Title: Cavia porcellus Dnajb6 (J domain-containing protein) [A0A286XPL0]

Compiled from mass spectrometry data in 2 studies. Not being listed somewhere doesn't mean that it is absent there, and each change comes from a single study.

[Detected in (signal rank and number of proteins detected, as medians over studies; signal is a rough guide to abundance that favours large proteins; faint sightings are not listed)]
- retina	rank 1900 of 6600 (1 study)
- sclera	rank 4200 of 6100 (1 study)

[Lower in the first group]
- aortic constriction plus isoproterenol heart failure vs sham control [left ventricle free wall of guinea pig hearts]: 1.4× (n=4)